Equus caballus PRMT5 Protein arginine N-methyltransferase 5

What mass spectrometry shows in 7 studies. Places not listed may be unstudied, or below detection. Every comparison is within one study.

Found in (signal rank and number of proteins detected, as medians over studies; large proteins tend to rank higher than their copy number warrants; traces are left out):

- deep digital flexor tendon; #550 of 3900 (1 study)
- common digital extensor tendon; #550 of 3800 (1 study)
- superficial digital flexor tendon; #620 of 4600 (1 study)
- right atrium; #1100 of 3900 (2 studies, 1100 to 1200)
- articular cartilage; #1000 of 3000 (1 study)
- right ventricle; #1300 of 4600 (1 study)
- left ventricle; #1200 of 3600 (2 studies, 1100 to 1300)
- left atrium; #1200 of 3100 (3 studies, 800 to 1300)
- myofibroblasts; #1500 of 3200 (1 study)
- endometrium; #1400 of 2000 (1 study)